crfX CrfX protein in Pseudomonas aeruginosa

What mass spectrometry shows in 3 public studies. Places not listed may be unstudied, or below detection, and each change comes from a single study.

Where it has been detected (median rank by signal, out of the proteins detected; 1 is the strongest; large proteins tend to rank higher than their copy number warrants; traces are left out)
* cultured cells	#2000 of 3000 (2 studies, 1800 to 2200)
* cultured cells (Pseudomonas aeruginosa with Pseudomonas phage phiKZ)	#2300 of 3300 (1 study)

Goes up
* Pseudomonas aeruginosa cultured in LB medium to early stationary phase; oxaborole-resistant mutant 11 vs wild type: 1.8x (n=4)

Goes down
* Pseudomonas aeruginosa UCBPP-PA14 cells in MOPS minimal medium; nutrient-replete growth vs 48 h nitrogen starvation: 3.3x (n=4)